== Bos taurus S100A1 (Protein S100-A1) ==

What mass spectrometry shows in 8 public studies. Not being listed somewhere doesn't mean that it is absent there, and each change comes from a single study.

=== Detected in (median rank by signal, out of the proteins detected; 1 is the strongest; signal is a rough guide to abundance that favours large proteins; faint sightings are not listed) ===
- vitreous humor [#12 of 1200 (1 study)]
- cerebral cortex [#210 of 1200 (1 study)]
- submandibular gland [#490 of 3100 (1 study)]
- testis [#910 of 4400 (1 study)]
- skeletal muscle [#450 of 940 (1 study)]
- arcuate nucleus [#2500 of 4300 (1 study)]

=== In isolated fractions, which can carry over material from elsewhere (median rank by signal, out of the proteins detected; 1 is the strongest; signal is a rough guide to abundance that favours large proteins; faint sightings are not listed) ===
- retinal rod outer segment discs, soluble fraction [#30 of 140 (1 study)]

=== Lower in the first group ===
- injury plus cytokines vs untreated — culture medium of knee articular cartilage explants from 1-2-week-old calves — 2.2-fold (n=3)